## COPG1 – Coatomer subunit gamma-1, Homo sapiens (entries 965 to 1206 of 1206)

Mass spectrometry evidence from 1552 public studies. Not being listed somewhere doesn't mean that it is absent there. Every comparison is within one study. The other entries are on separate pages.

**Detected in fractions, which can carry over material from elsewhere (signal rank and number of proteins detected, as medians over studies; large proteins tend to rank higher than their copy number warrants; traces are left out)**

* pancreatic cancer cells, culture medium: #380 of 1300 (1 study)
* nasal epithelial cells, mucus: #660 of 4000 (1 study)
* HIPEC cells, extracellular vesicles: #500 of 2200 (1 study)
* metastatic melanoma tissue, extracellular vesicles: #820 of 6000 (1 study)
* brain microvascular endothelial cells, extracellular vesicles: #420 of 1500 (3 studies, 340 to 530)
* MDA-MB-231 cells, cytosol: #700 of 4200 (1 study)
* BLaER1 cells, chromatin: #750 of 4800 (1 study)
* myoblasts, membranes: #590 of 3000 (1 study)
* MDA-MB-231 cells, extracellular vesicles: #480 of 2000 (2 studies, 480 to 490)
* cerebral cortex, sarkosyl-insoluble fraction: #460 of 1800 (1 study)
* iPSC-derived astrocytes, extracellular vesicles (Homo sapiens with JC polyomavirus): #660 of 3600 (1 study)
* THP-1 macrophages, lipid droplets: #430 of 1600 (1 study)
* PC-3 cells, extracellular vesicles: #660 of 3600 (1 study)
* appendix, lysosome-enriched fraction: #510 of 2100 (1 study)
* JEG-3 cells, extracellular vesicles (Homo sapiens with Zika virus): #440 of 1600 (1 study)
* 16HBE14o- cells, microvesicles: #680 of 3800 (1 study)
* HEK293F cells, cytoplasm: #840 of 5700 (1 study)
* stomach, ultrafiltrate below 10 kDa: #460 of 1700 (1 study)
* HCT116 cells, extracellular vesicles: #480 of 1800 (1 study)
* SH-SY5Y cells, cell surface: #540 of 2300 (1 study)
* RPE1 cells, chromatin: #770 of 4600 (1 study)
* ascites, extracellular vesicles: #550 of 2400 (2 studies, 470 to 620)
* HNSCC cell lines, culture medium: #620 of 3000 (1 study)
* AGS cells, extracellular vesicles (Homo sapiens with Helicobacter pylori): #450 of 1600 (1 study)
* MDA-MB-231 cells, membranes: #750 of 4300 (1 study)
* HCT116 cells, membranes: #640 of 3100 (2 studies, 540 to 740)
* Jurkat cells, extracellular vesicles: #740 of 4100 (2 studies, 670 to 810)
* HCT116 cells, culture medium: #580 of 2500 (1 study)
* aorta, anion exchange late peak: #480 of 1700 (1 study)
* SEM cells, cell surface: #580 of 2400 (1 study)
* HCT116 cells, nucleus: #710 of 3500 (3 studies, 340 to 730)
* neuroblastoma xenograft, plasma membrane: #810 of 4500 (1 study)
* PANC-1 cells, extracellular vesicles: #610 of 2500 (1 study)
* 3D bone model, culture medium: #580 of 2300 (1 study)
* MIA PaCa-2 cells, culture medium: #620 of 2600 (2 studies, 550 to 690)
* trophectoderm stem cells, extracellular vesicles: #590 of 2300 (1 study)
* pancreatic stellate cells, cell surface: #520 of 1800 (1 study)
* HEK293T cells, REEP5-positive ER membrane vesicles: #760 of 3700 (1 study)
* retinal pigment epithelium, mitochondria-enriched fraction: #810 of 4100 (1 study)
* HEK293F cells, nucleus: #930 of 5100 (1 study)
* kidney organoids, extracellular matrix: #770 of 3500 (1 study)
* iPSC-derived cardiac fibroblast matrix, decellularized extracellular matrix: #980 of 5700 (1 study)
* LAPC-4 cells, extracellular vesicles: #980 of 5600 (1 study)
* HEK293T cells, extracellular vesicles: #840 of 4200 (1 study)
* COLO 205 cells, extracellular vesicles: #600 of 2100 (1 study)
* pancreatic ductal adenocarcinoma cells, secretome: #730 of 3100 (1 study)
* IMR-90 cells, soluble fraction: #1100 of 7100 (1 study)
* MOLM-14 cells, extracellular vesicles: #700 of 2800 (1 study)
* adipocytes, mitochondria: #590 of 2000 (1 study)
* A549 cells, early endosomes (Homo sapiens with Influenza A virus): #1100 of 7400 (1 study)
* SiHa cells, cytoplasm: #620 of 2200 (1 study)
* T128 cells, cell surface: #710 of 2800 (1 study)
* iPSC-derived astrocytes, extracellular vesicles: #810 of 3600 (1 study)
* dental pulp stem cells, culture medium: #650 of 2300 (1 study)
* HEK293F cells, microsomes: #810 of 3500 (1 study)
* BxPC-3 cells, culture medium: #690 of 2600 (1 study)
* PC-3 cells, membranes: #930 of 4600 (1 study)
* Expi293F cells, extracellular vesicles: #740 of 2900 (1 study)
* N/TERT keratinocytes, cell surface: #740 of 2800 (1 study)
* K562 cells, NP-40-soluble fraction: #1000 of 5400 (1 study)
* BEAS-2B cells, cytoplasm: #860 of 3800 (1 study)
* HEK293 cells, soluble fraction: #940 of 4300 (1 study)
* SK-BR-3 cells, membranes: #720 of 2500 (1 study)
* KBM-7 cells, chromatin: #840 of 3200 (1 study)
* 16HBE14o- cells, microvesicles (Homo sapiens with Mycobacteroides abscessus): #1000 of 4500 (1 study)
* KE-37 cells, centrosomes: #860 of 3000 (1 study)
* SH-SY5Y cells, mitochondria: #850 of 3000 (1 study)
* NB-EBC1 cells, plasma membrane: #1100 of 5000 (1 study)
* kidney organoids, cellular fraction: #1000 of 4100 (1 study)
* glioblastoma cells, mitochondria-associated membranes: #1500 of 7500 (1 study)
* cerebral cortex, synaptoneurosomes: #1200 of 5400 (1 study)
* SU-DHL-5 cells, chromatin: #990 of 3400 (1 study)
* A549 cells, late endosomes (Homo sapiens with Influenza A virus): #1500 of 7200 (1 study)
* spinal cord, synaptoneurosomes: #1400 of 5500 (1 study)
* SK-N-BE(2)-C cells, plasma membrane: #1400 of 4900 (1 study)
* NGP cells, plasma membrane: #1500 of 5500 (1 study)
* angular gyrus, sarkosyl-insoluble fraction: #1900 of 7500 (1 study)

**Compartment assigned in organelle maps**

* cytosol: U2OS cells, NCI-H1568 cells, HFFF2 cells, THP-1 cells, iPSC-CMs, CFBE41o- cells, A549 cells
* cytoplasm: MRC-5 cells, fibroblasts, HCT116 cells

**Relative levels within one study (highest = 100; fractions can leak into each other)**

* thyroid cancer cells 100, kidney cancer cell lines 93, pleura cancer cell lines 80, soft tissue cancer cell lines 64, down to autonomic ganglia cancer cell lines 26
* hepatic stellate cells 100, liver sinusoidal endothelial cells 93, hepatocytes 87, Kupffer cells 37
* foreskin fibroblasts 100, induced pluripotent stem cells 41, embryoid bodies 36
* RKO cells 100, HT-29 cells 94, induced pluripotent stem cells 54
* foreskin fibroblasts 100, embryonic stem cells 52, embryoid bodies 43
* foreskin fibroblasts 100, embryoid bodies 61, embryonic stem cells 54
* EBV B lymphoblastoid cells cell surface 100, KOPN-8 cells cell surface 74, RS4;11 cells cell surface 51, REH cells cell surface 46, down to SEM cells cell surface 26
* SD-1 cells 100, Mono-Mac-6 cells 92, THP-1 cells 87, MM6 cells 84, down to RS4;11 cells 32
* TALL-104 cells 100, COG-LL-356h cells 82, CCRF-SB cells 77, SUP-B15 cells 75, down to MOLT-3 cells 47
* Hs 766T cells 100, PL45 cells 75, AsPC-1 cells 74, MIA PaCa-2 cells 47
* foreskin fibroblasts 100, 2102Ep cells 56, embryonic stem cells 28
* NUGC cells 100, MKN cells 74, HFE cells 50
* HUVEC 100, iPSC-derived endothelial cells 95, induced pluripotent stem cells 13
* fractions of trophectoderm stem cells: nanovesicles 100, whole 78, extracellular vesicles 24
* RPE1 cells 100, HCT116 cells 80, U2OS cells 67, HEK293T cells 57
* PLC/PRF/5 cells 100, HuH-6 cells 68, SNU-387 cells 68, Huh7 cells 67, down to PH5CH hepatocytes 34
* NCI-H1975 cells 100, LPS141 cells 90, BLM cells 85, MCF7 cells 78, down to K562 cells 43
* AsPC-1 cells 100, SW1990 cells 97, Panc 10.05 cells 86, HPAC cells 85, down to MIA PaCa-2 cells 42
* HepG2 cells 100, A549 cells 94, MCF7 cells 62, LNCaP cells 61, down to Jurkat cells 27
* PLC/PRF/5 cells 100, Huh-6 cells 69, SNU-387 cells 68, Huh7 cells 67, down to PH5CH cells 34
* NCI-H1437 cells culture medium 100, NCI-H1975 cells culture medium 72, NCI-H23 cells culture medium 46
* GIN28 cells 100, astrocytes 79, GIN31 cells 73, GIN8 cells 48
* GIN28 cells membranes 100, astrocytes membranes 73, GIN31 cells membranes 51, GIN8 cells membranes 41
* PANC-1 cells 100, PANC-1 and stellate cell co-culture 100
* bone marrow reticulocytes 100, reticulocytes 25
* fractions of neural stem cells: cytosol 100, whole 80, nucleus 29
* NOMO-1 cells 100, K562 cells 54, MOLM-16 cells 48
* fractions of aorta: anion exchange late peak 100, heparin cation exchange peak 51, whole extract 37
* fractions of MDA-MB-231 cells: small extracellular vesicles 100, blebbisomes 92, motile vesicles 63, large extracellular vesicles 50

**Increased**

* actinomycin D + nutlin-3a vs untreated [human A549 lung carcinoma cells (lysate)]: 2.3-fold (n=3)
* EBV infection (14 days) vs uninfected [primary B cells isolated from human peripheral blood and cultured]: 1.4-fold (n=3)
* EBV infection (28 days) vs uninfected [primary B cells isolated from human peripheral blood and cultured]: 1.4-fold (n=3)
* bone marrow (immature) reticulocytes vs circulating reticulocytes [human bone marrow reticulocytes vs human circulating reticulocytes isolated from peripheral blood]: 3.8-fold (n=4)
* triple-negative breast tumor vs matched adjacent non-tumor tissue [surgically resected breast tissue from patients with triple-negative breast cancer]: 1.9-fold (n=9)
* RS-35d (20 µM, 24 h) vs DMSO vehicle [human BxPC-3 pancreatic ductal adenocarcinoma cells]: 1.6-fold (n=3)
* SARS-CoV-2 infection (24 h) vs mock [human Calu-3 cells]: 1.6-fold (n=3)
* 96 h after BCR stimulation vs before stimulation [primary chronic lymphocytic leukemia B cells from peripheral blood of patients, cultured ex vivo]: 1.5-fold (n=6)
* cortical organoids (IDMA medium) vs undifferentiated iPSCs [10-week cortical organoids differentiated from human induced pluripotent stem cells vs human induced pluripotent stem cells (UCLiOO017-A-1 line)]: 1.6-fold (n=3)
* UVA irradiation (7 days) vs unirradiated [primary normal human epidermal keratinocytes (NHEK) expanded in culture]: 2.1-fold (n=3)
* toxic epidermal necrolysis vs healthy skin [pan-cytokeratin-positive keratinocytes laser-microdissected from FFPE skin biopsies of people]: 1.5-fold (n=5)
* Barrett's esophagus vs normal esophagus [esophageal biopsies from humans]: 1.9-fold (n=5)
* AIFM1 knockout vs wild type [AIFM1 complex size-exclusion fractions (100-200 kDa) of lysates from human HEK293T cells]: 2-fold (n=4)
* MG132 vs DMSO in cysteine-free medium [human HEK293T cells]: 2.5-fold (n=4)
* day 12 of hepatogenic differentiation vs day 0 undifferentiated [human induced pluripotent stem cells undergoing hepatogenic differentiation]: 2.5-fold (n=4)
* day 12 of HC3X differentiation vs day 0 undifferentiated [human induced pluripotent stem cells undergoing hepatogenic differentiation]: 2.7-fold (n=4)
* day 20 of HC3X differentiation vs day 0 undifferentiated [human induced pluripotent stem cells undergoing hepatogenic differentiation]: 2.6-fold (n=4)
* induced hepatocytes vs iPSCs, both control [induced hepatocytes differentiated from human iPSCs in culture vs human induced pluripotent stem cells]: 3.1-fold (n=5)
* day 1 vs day 0 of neuronal differentiation [H9 human embryonic stem cells differentiating into induced neurons by NGN2 induction]: 1.3-fold (n=2)
* JC polyomavirus infection (day 21) vs mock infection [small extracellular vesicles from the supernatant of human iPSC-derived astrocytes]: 1.8-fold (n=4)
* JC polyomavirus infection (day 28) vs mock infection [small extracellular vesicles from the supernatant of human iPSC-derived astrocytes]: 2.1-fold (n=4)
* TNFα and IL-1β stimulation (14 days) vs unstimulated [small extracellular vesicles from the supernatant of human iPSC-derived astrocytes]: 1.9-fold (n=5)
* day 60 vs day 5 of maturation, cTnC D65A mutant [human iPSC-derived cardiomyocytes]: 2.8-fold (n=3)
* iPSC-derived endothelial cells (day 21) vs undifferentiated iPSCs [human iPSC-derived endothelial cells vs human induced pluripotent stem cells]: 6.7-fold (n=3)
* day 17 of differentiation vs day 0 [human induced pluripotent stem cells differentiated into keratinocytes in culture]: 4.2-fold (n=5)
* day 3 vs day 0 of doxycycline-induced NGN3 differentiation [human NGN3-inducible iPSC-derived neurons (NGN3m line) differentiated in culture]: 1.6-fold (n=3)
* day 4 of differentiation vs day 0 iPSCs [human Ff-I01 iPSCs differentiated into hepatocyte-like cells in 2D culture]: 2.2-fold (n=2)
* day 9 of differentiation vs day 0 iPSCs [human Ff-I01 iPSCs differentiated into hepatocyte-like cells in 2D culture]: 1.5-fold (n=3)
* day 11 of differentiation vs day 0 iPSCs [human Ff-I01 iPSCs differentiated into hepatocyte-like cells in 2D culture]: 1.9-fold (n=3)
* day 13 of differentiation vs day 0 iPSCs [human Ff-I01 iPSCs differentiated into hepatocyte-like cells in 2D culture]: 2.8-fold (n=3); this study has 2 more such comparisons
* basal-out suspension culture vs Matrigel culture, both in differentiation medium for 6 days [human jejunal enteroids derived from adult stem cells]: 1.5-fold (n=4)
* PMA vs untreated, in SNORD127-inactivated cells [human K562 cells with SNORD127 gene inactivated]: 1.5-fold (n=3)
* hepatocellular carcinoma vs intrahepatic cholangiocarcinoma on normal liver [fresh-frozen tumour tissue from patients with liver or bile duct cancers]: 2.4-fold (n=6)
* 10 nM R1881 vs ethanol vehicle [human LNCaP cells grown in charcoal-stripped serum medium]: 1.6-fold (n=3)
* CL1-5 cell line vs CL1-0 cell line [membrane proteins from human lung adenocarcinoma cell lines]: 1.9-fold (n=3)
* fibrotic honeycomb airways vs non-fibrotic control airways [airway cells laser-microdissected from human lung tissue sections]: 1.7-fold (n=6)
* M1 macrophages vs monocytes [monocyte-derived myeloid cells from healthy human blood donors vs monocytes from healthy human blood donors]: 1.5-fold (n=3)
* TGF-β1 (10 days) vs untreated [human MCF10A cells]: 1.5-fold (n=2)
* long-term estrogen-deprived (LTED) vs parental, both serum-starved and unstimulated [human MCF7 breast cancer cells]: 1.6-fold (n=3)
* long-term estrogen-deprived (LTED) cells in their own estrogen-free medium vs parental cells in normal medium [human MCF7 breast cancer cells]: 1.5-fold (n=3)
* tamoxifen-resistant (TAMR) cells with 4-hydroxytamoxifen vs parental cells in normal medium [human MCF7 breast cancer cells]: 1.5-fold (n=3)
* palbociclib (7 days) vs DMSO, in serum-containing medium [human MDA-MB-231 breast cancer cells]: 1.4-fold (n=2)
* palbociclib (7 days) vs DMSO, serum-free medium for the last 24 h [human MDA-MB-231 breast cancer cells]: 1.4-fold (n=3)
* palbociclib (7 days) vs DMSO [serum-free culture medium of human MDA-MB-231 breast cancer cells]: 1.6-fold (n=3)
* CPYPP (10 µM, 24 h) vs untreated [human MDA-MB-435 cells]: 3.4-fold (n=2)
* doxycycline-induced EWSR1-FLI1 knockdown vs untreated [human MHH-ES-1 Ewing sarcoma cells with doxycycline-inducible EWSR1-FLI1 shRNA]: 1.6-fold (n=3)
* doxycycline-induced CDS2 knockout vs DMSO vehicle [human OMM2.5 uveal melanoma cells expressing Cas9 with a doxycycline-inducible CDS2 sgRNA]: 1.4-fold (n=3)
* JWJ-01-306 (5 days) vs DMSO [human pancreatic ductal adenocarcinoma cells]: 1.8-fold (n=3)
* sotorasib plus JWJ-01-306 vs sotorasib alone (5 days) [human pancreatic ductal adenocarcinoma cells]: 1.6-fold (n=3)
* day 59 duct-like organoids vs day 13 pancreatic progenitors [pancreatic cells differentiated in vitro from human embryonic stem cell line HUES8]: 1.5-fold (n=3)
* 2 days after wounding vs 1 day after wounding [full-thickness skin biopsies from leg wounds of healthy older adults]: 1.4-fold (n=14)
* 7 days after wounding vs 1 day after wounding [full-thickness skin biopsies from leg wounds of healthy older adults]: 1.5-fold (n=14)
* hypoxia vs normoxia, both at pH 6.4 [human SW1222 colorectal cancer cells]: 1.7-fold (n=3)
* hypospermatogenesis vs obstructive azoospermia with normal spermatogenesis [formalin-fixed paraffin-embedded testis biopsies from men with azoospermia]: 1.8-fold (n=9)
* Sertoli cell only syndrome vs obstructive azoospermia with normal spermatogenesis [formalin-fixed paraffin-embedded testis biopsies from men with azoospermia]: 2.8-fold (n=9)
* TNF plus cycloheximide (24 h) vs before treatment [culture supernatant of human THP-1 cells]: 1.8-fold (n=4)
* H2O2 (60 min) vs untreated [chromatin fraction of human U2OS cells]: 1.7-fold (n=4)
* TNF plus Smac mimetic plus IDN-6556 (3 h) vs untreated [culture supernatant of human U937 cells]: 1.9-fold (n=4)
* TNF plus Smac mimetic plus IDN-6556 (7 h) vs untreated [culture supernatant of human U937 cells]: 2.2-fold (n=4)
* stage T1 grade 2-3 vs stage Ta grade 1 tumours [urothelial bladder cancer tissue from patients]: 1.8-fold (n=6)
* stage T2-T3 grade 3 vs stage Ta grade 1 tumours [urothelial bladder cancer tissue from patients]: 1.9-fold (n=6)
* 1 nM R1881 for 28 h vs DMSO [human VCaP prostate cancer cells after 2 days in hormone-deprived medium]: 1.6-fold (n=3)

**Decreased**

* c9+FTLD-TDP vs healthy control [brain tissue from human donors]: 1.8-fold (n=10)
* wild-type anastellin (30 µM, 24 h) vs untreated [conditioned basal media from primary human coronary artery smooth muscle cells]: quantified only in control (n=3)
* 120 days of differentiation vs undifferentiated stem cells [human neocortex-derived neuroepithelial stem cell cultures]: 2.1-fold (n=2)
* 3D bioreactor vs 2D plate culture, exomeres [conditioned medium of human DiFi colorectal cancer cells]: 3.6-fold (n=3)
* 3D bioreactor vs 2D plate culture, supermeres [conditioned medium of human DiFi colorectal cancer cells]: 5.4-fold (n=3)
* cerebral amyloid angiopathy vs non-demented controls (Braak 0-3) [frontal cortex tissue homogenates from human donors]: 2-fold (n=5)
* HNF4A DNA-binding domain deletion vs wild type, at day 9 [hepatic progenitor cells (day 9 of differentiation) derived from human embryonic stem cells]: 2-fold (n=4)
* narciclasine (24 h) vs DMSO [human HMC3 microglial cells]: 1.6-fold (n=3)
* day 10 vs day 0 of neuronal differentiation [H9 human embryonic stem cells differentiating into induced neurons by NGN2 induction]: 1.3-fold (n=2)
* iPSC 201B7 vs parental dermal fibroblasts [human induced pluripotent stem cells 201B7 vs human dermal fibroblasts HDF1388 in culture]: 3.3-fold (n=3)
* day 5 vs day 3 of doxycycline-induced NGN3 differentiation [human NGN3-inducible iPSC-derived neurons (NGN3m line) differentiated in culture]: 1.6-fold (n=3)
* differentiation day 2 (48 h) vs proliferating myoblasts (day -1) [immortalized human KM155C25 skeletal muscle satellite cells]: 1.4-fold (n=3)
* differentiation day 3 (72 h) vs proliferating myoblasts (day -1) [immortalized human KM155C25 skeletal muscle satellite cells]: 1.5-fold (n=3)
* differentiation day 4 (96 h) vs proliferating myoblasts (day -1) [immortalized human KM155C25 skeletal muscle satellite cells]: 1.5-fold (n=3)
* formalin-fixed paraffin-embedded vs fresh frozen preservation [WHO grade I meningioma tumour tissue from patients]: 1.7-fold (n=8)
* day 21 neural stem cells vs day 0 iPSCs [3D neural stem cell spheroids derived from human SBAD2 iPSCs by neural induction vs human SBAD2 induced pluripotent stem cells]: 2.6-fold (n=5)
* acinar cell carcinoma vs normal [formalin-fixed paraffin-embedded pancreas tissue from people]: 1.5-fold (n=9)
* pancreatoblastoma vs normal [formalin-fixed paraffin-embedded pancreas tissue from people]: 2.8-fold (n=9)
* pancreatic ductal adenocarcinoma vs normal [formalin-fixed paraffin-embedded pancreas tissue from people]: 1.7-fold (n=9)
* pancreatoblastoma vs acinar cell carcinoma [formalin-fixed paraffin-embedded pancreas tissue from people]: 1.8-fold (n=10)
* signet ring carcinoma cells vs non-cancerous epithelial cells [laser-microdissected cells from formalin-fixed prostate tissue of a patient with signet ring cell carcinoma]: 1.6-fold (n=3)
* day 18 vs day 0 of neuronal induction, 2D culture [human ReNcell neural stem cells differentiated into neurons]: 1.6-fold (n=2)
* differentiated vs undifferentiated, wild type [human SH-SY5Y neuroblastoma cells]: 1.6-fold (n=3)
* oxaliplatin vs untreated, both with scramble siRNA [human SW620 colorectal cancer cells]: 1.8-fold (n=3)
* oxaliplatin vs untreated, both with OGT knockdown [human SW620 colorectal cancer cells]: 1.8-fold (n=3)

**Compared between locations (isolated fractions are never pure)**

* embryonal carcinoma cells vs foreskin fibroblasts [Homo sapiens]: 1.7-fold lower (n=3)
* anion exchange late peak vs protein extract [guanidine-HCl extracts of thoracic aortic aneurysm tissue from patients]: 2.4-fold higher (n=3)
* anion exchange early peak vs protein extract [guanidine-HCl extracts of thoracic aortic aneurysm tissue from patients]: 2.9-fold higher (n=3)
* P1 subpopulation vs unfractionated bulk sEVs [Homo sapiens cardiac progenitor cells extracellular vesicles]: 2-fold lower (n=4)
* P3 subpopulation vs unfractionated bulk sEVs [Homo sapiens cardiac progenitor cells extracellular vesicles]: 2-fold higher (n=4)
* P1 vs P2 subpopulation [small extracellular vesicles from human cardiac progenitor cell cultures, SEC-separated]: 2.4-fold lower (n=4)
* nucleus vs cytosol, resting cells [Homo sapiens CD4+ T cells]: 3-fold lower (n=3)
* membrane/organelle fraction vs cytosol, resting cells [Homo sapiens CD4+ T cells]: 1.9-fold lower (n=3)
* isolated cerebral vessels vs bulk cortical tissue [cortical brain tissue of healthy adult humans]: 3.2-fold higher (n=4)
* nucleus vs cytoplasm in mock-infected cells [Homo sapiens cultured cells]: 13-fold lower (n=4)
* supermeres vs extracellular vesicle pellet, 2D culture [conditioned medium of human DiFi colorectal cancer cells]: 3-fold lower (n=3)
* exomeres vs extracellular vesicle pellet, 3D culture [conditioned medium of human DiFi colorectal cancer cells]: 2.9-fold lower (n=3)
* supermeres vs extracellular vesicle pellet, 3D culture [conditioned medium of human DiFi colorectal cancer cells]: 11-fold lower (n=3)
* embryonic stem cells vs foreskin fibroblasts [Homo sapiens]: 3.4-fold lower (n=3)
* epithelium overlying fibroblastic foci vs IPF alveoli [laser-capture microdissected formalin-fixed lung tissue from humans]: 1.8-fold higher (n=11)
* fibroblasts vs embryonic stem cells [Homo sapiens]: 1.7-fold higher (n=3)
* fibroblastic foci vs IPF alveoli [laser-capture microdissected formalin-fixed lung tissue from humans]: 2.5-fold higher (n=12)
* fibroblasts vs iPSCs [Homo sapiens]: 2.5-fold higher (n=3)
* foreskin fibroblasts vs H9 embryonic stem cells [Homo sapiens]: 1.9-fold higher (n=3)
* foreskin fibroblasts vs HS980 embryonic stem cells [Homo sapiens]: 1.8-fold higher (n=3)
* nuclear vs cytoplasmic fraction, mock-infected [Homo sapiens foreskin fibroblasts]: 6.6-fold lower (n=3)
* tumor cell regions vs cancer-associated fibroblast regions [Homo sapiens]: 1.7-fold higher (n=3)
* immortalized HCMEC/D3 cells vs primary HBMVEC [Homo sapiens]: 1.6-fold lower (n=3)
* HepG2 cells vs PH5CH hepatocytes [Homo sapiens]: 1.7-fold higher (n=3)
* HT-29 cells vs iPSCs [Homo sapiens]: 1.7-fold higher (n=3)
* HUVECs vs iPSCs [Homo sapiens]: 7.1-fold higher (n=3)
* KURAMOCHI vs NIHOVCAR3 cells [Homo sapiens]: 1.6-fold higher (n=6)
* MCF-7 vs HEK293 cells [Homo sapiens]: 2.3-fold higher (n=3)
* nucleus vs whole cell input [human neural stem cells]: 2.6-fold lower (n=4)
* nucleus vs cytosol [human neural stem cells]: 3.3-fold lower (n=4)
* hSYN1::dTomato+ neurons vs SOX2::EGFP+ progenitors at day 60 [Homo sapiens]: 1.4-fold higher (n=3)
* hSYN1::dTomato+ neurons vs SOX2::EGFP+ progenitors at day 90 [Homo sapiens]: 1.4-fold higher (n=3)
* PC3 vs 22RV1 cells, both vehicle controls in full medium [Homo sapiens]: 2.9-fold higher (n=2)
* RKO cells vs iPSCs [Homo sapiens]: 1.8-fold higher (n=3)
* SCC-25 cells vs HSC-6 cells [Homo sapiens]: 1.5-fold higher (n=3)
* small extracellular vesicles vs cell lysate [human SW480 colorectal cancer cells]: 8.4-fold lower (n=3)
* large extracellular vesicles vs cell lysate [human SW480 colorectal cancer cells]: 7.4-fold lower (n=3)
* small extracellular vesicles vs cell lysate [human SW620 colorectal cancer cells]: 12-fold lower (n=3)
* large extracellular vesicles vs cell lysate [human SW620 colorectal cancer cells]: 3.7-fold lower (n=3)
* extracellular vesicles vs whole cell lysate [Homo sapiens trophectoderm stem cells]: 2.9-fold lower (n=6)

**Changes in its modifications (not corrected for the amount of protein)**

* K24 acetylation (Q9Y678): HDAC3 knockout with catalytically inactive HDAC3 vs wild type [human HAP1 cells]: 1.6-fold lower (n=3)
* K313 GlyGly(K) remnant of ubiquitin and ISG15 conjugation (Q9Y678): ISG15 knockdown vs control [lipid droplets isolated from oleic acid-treated, Mycobacterium tuberculosis-infected human THP-1 macrophages]: quantified only in Control (n=3)
* S12 phosphorylation (Q9Y678): vvDD-IL2 vaccinia virus infection vs mock [human PANC-1 pancreatic carcinoma cells]: 1.7-fold higher (n=4)
* S642 phosphorylation (Q9Y678): kinase-dead DYRK1A(K188R)-SFB vs wild-type DYRK1A-SFB overexpression [human RPE-1 retinal pigment epithelial cells]: 1.3-fold lower (n=4)
* T594 phosphorylation (Q9Y678): 10% serum (10 min) vs untreated [human BT-474 cells]: 2-fold lower (n=4)
* T594 phosphorylation (Q9Y678): vvDD-IL2 vaccinia virus infection vs mock [human PANC-1 pancreatic carcinoma cells]: 1.5-fold lower (n=4)
* T742 phosphorylation (Q9Y678): 2 µM rosiglitazone vs solvent control [differentiated human SGBS adipocytes at day 12]: 2.4-fold higher (n=4)